== Nucleic acid-binding OB-fold-like protein (LOC100275940), Zea mays ==

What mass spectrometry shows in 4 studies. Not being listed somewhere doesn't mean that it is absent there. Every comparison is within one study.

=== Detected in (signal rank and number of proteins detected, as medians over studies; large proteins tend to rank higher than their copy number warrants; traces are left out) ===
  root | no. 420 of 1600 (2 studies, 410 to 420)
  leaf | no. 570 of 1500 (1 study)

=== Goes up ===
  drought (10 days) vs well-watered, in inbred B73, in RuBisCO-depleted leaf extracts of maize inbred B73: 2.1× (n=3)
  PEG osmotic stress vs control in tolerant line, in leaves of popcorn maize seedlings of the osmotic-tolerant inbred line 1824-2: 2× (n=3)